## Slc2a2 – Solute carrier family 2, facilitated glucose transporter member 2, Rattus norvegicus

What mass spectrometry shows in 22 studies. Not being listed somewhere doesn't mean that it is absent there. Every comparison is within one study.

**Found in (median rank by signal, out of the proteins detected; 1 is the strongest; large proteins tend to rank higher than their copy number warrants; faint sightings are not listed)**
• INS-1E cells; rank 500 of 6300 (2 studies, 450 to 560)
• liver; rank 760 of 3300 (12 studies, middle half 580 to 1100)
• glomerulus; rank 1400 of 6200 (1 study)
• INS-1 cells; rank 1300 of 5000 (1 study)
• primary hepatocytes; rank 880 of 2200 (1 study)
• INS-1 832/13 cells; rank 1100 of 3200 (1 study)
• kidney; rank 1300 of 4000 (6 studies, 850 to 1600)
• kidney tubules; rank 1900 of 5900 (1 study)

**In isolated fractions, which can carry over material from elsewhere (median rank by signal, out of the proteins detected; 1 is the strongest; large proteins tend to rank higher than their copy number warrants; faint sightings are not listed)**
• INS-1E cells, membranes; rank 300 of 9300 (1 study)
• INS-1E cells, nucleus; rank 390 of 9300 (1 study)
• liver, microsomes; rank 1100 of 5400 (1 study)

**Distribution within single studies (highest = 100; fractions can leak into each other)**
• liver 100, kidney 24
• kidney 100
• fractions of INS-1E cells: nucleus 100, membranes 68, whole 46, cytoplasm 5

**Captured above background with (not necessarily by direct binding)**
• Tent5a wild-type pull-down vs uninduced control pull-down, in anti-HA pull-downs from rat INS-1E cells: quantified only in Tent5a WT (n=4)
• catalytically inactive Tent5a M1 pull-down vs uninduced control pull-down, in anti-HA pull-downs from rat INS-1E cells: quantified only in Tent5a M1 (n=4)

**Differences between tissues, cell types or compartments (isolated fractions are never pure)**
• brain vs liver, in Rattus norvegicus: quantified only in liver (n=3)
• cytoplasm vs total lysate, in Rattus norvegicus INS-1E cells: 14× lower (n=3)
• nucleus vs total lysate, in Rattus norvegicus INS-1E cells: 1.9× higher (n=3)
• kidney vs lung, in Rattus norvegicus: quantified only in kidney (n=8, technical repeats)
• kidney vs liver, in Rattus norvegicus: 1.6× lower (n=3)
• liver vs brain, in Rattus norvegicus: quantified only in liver (n=8, technical repeats)
• lung vs kidney, in Rattus norvegicus: quantified only in kidney (n=4)
• testis vs liver, both fresh frozen, in Rattus norvegicus: quantified only in liver frozen (n=4)
• testis vs kidney, in Rattus norvegicus: quantified only in kidney (n=4)
• testis vs liver, in Rattus norvegicus: quantified only in liver (n=3)